**PF3D7_0610500, peptidyl-tRNA hydrolase in Plasmodium falciparum**

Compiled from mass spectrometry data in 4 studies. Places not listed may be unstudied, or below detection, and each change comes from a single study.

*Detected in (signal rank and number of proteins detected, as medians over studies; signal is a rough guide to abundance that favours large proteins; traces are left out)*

* cultured cells (Plasmodium falciparum with Homo sapiens)	#350 of 2600 (1 study)
* asexual blood stage (Plasmodium falciparum with Homo sapiens)	#1300 of 5900 (1 study)
* cultured cells	#1400 of 3800 (2 studies, 930 to 1900)

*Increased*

* GD1 knockout vs wild type, day 3, in Plasmodium falciparum gametocytes in cultured human red blood cells: 1.7× (n=5)